**galactose-1-phosphate uridylyltransferase (GALT), Equus caballus [ENSECAP00000006460]**

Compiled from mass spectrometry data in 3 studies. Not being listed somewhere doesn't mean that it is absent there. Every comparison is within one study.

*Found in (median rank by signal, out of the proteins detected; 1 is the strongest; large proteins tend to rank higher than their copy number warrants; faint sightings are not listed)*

- left atrium [no. 1500 of 3100 (3 studies, 350 to 2100)]
- right atrium [no. 1800 of 3900 (2 studies, 1400 to 2200)]
- left ventricle [no. 1800 of 3600 (2 studies, 1400 to 2300)]
- right ventricle [no. 2300 of 4600 (1 study)]